**Citrobacter rodentium talB, Transaldolase [D2TGI4]**

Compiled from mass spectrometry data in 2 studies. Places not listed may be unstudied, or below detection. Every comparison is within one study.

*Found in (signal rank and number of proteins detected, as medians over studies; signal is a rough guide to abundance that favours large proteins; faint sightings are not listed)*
* colon epithelium (Mus musculus with Citrobacter rodentium) | #3600 of 6300 (1 study)

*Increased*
* wild-type C. rodentium-attached cells (6 dpi) vs uninfected — EpCAM+ colonic epithelial cells sorted from distal colon of C57BL/6 mice — 21× (n=3)
* CRM12 C. rodentium-attached cells (6 dpi) vs uninfected — EpCAM+ colonic epithelial cells sorted from distal colon of C57BL/6 mice — 6.2× (n=3)
* C. rodentium-attached vs non-attached cells, wild-type infection at 6 dpi — EpCAM+ colonic epithelial cells sorted from distal colon of C57BL/6 mice — 12× (n=3)
* C. rodentium-attached vs non-attached cells, CRM12 infection at 6 dpi — EpCAM+ colonic epithelial cells sorted from distal colon of C57BL/6 mice — 3.3× (n=3)